== Zymomonas mobilis TOBE domain protein (ZMO1838) ==

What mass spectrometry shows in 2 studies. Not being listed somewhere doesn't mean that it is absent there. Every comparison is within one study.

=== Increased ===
- ammonium-limited shift to N2 fixation (2 h) vs ammonium-replete control at 2 h [anaerobic minimal-medium cultures of Zymomonas mobilis ZM4 grown on glucose]: 3.3-fold (n=2)

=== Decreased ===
- 15 mM NH4Cl added for 60 min vs N2-fixing control without ammonium [anaerobic minimal-medium cultures of Zymomonas mobilis ZM4 grown on glucose]: 7.9-fold (n=2)
- 15 mM NH4Cl added for 120 min vs N2-fixing control without ammonium [anaerobic minimal-medium cultures of Zymomonas mobilis ZM4 grown on glucose]: 2.7-fold (n=2)
- 6 h vs first sample during ammonium-limited shift to N2 fixation [anaerobic minimal-medium cultures of Zymomonas mobilis ZM4 grown on glucose]: 2.5-fold (n=3)
- 25% hydrolysate vs minimal medium [Zymomonas mobilis ZM4 cultures grown anaerobically]: 2-fold (n=3)
- 50% hydrolysate vs minimal medium [Zymomonas mobilis ZM4 cultures grown anaerobically]: 1.8-fold (n=3)
- 100% hydrolysate vs minimal medium [Zymomonas mobilis ZM4 cultures grown anaerobically]: 2.7-fold (n=3)